== PF3D7_0819500 – DUF155 domain-containing protein in Plasmodium falciparum ==

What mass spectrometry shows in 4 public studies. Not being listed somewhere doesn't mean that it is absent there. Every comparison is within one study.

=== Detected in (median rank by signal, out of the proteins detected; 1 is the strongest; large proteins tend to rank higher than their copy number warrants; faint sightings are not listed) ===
  gametocytes | #600 of 4300 (1 study)
  cultured cells | #1000 of 3800 (2 studies, 680 to 1300)
  stage V gametocytes | #1200 of 2300 (1 study)
  asexual blood stage (Plasmodium falciparum with Homo sapiens) | #2500 of 5900 (1 study)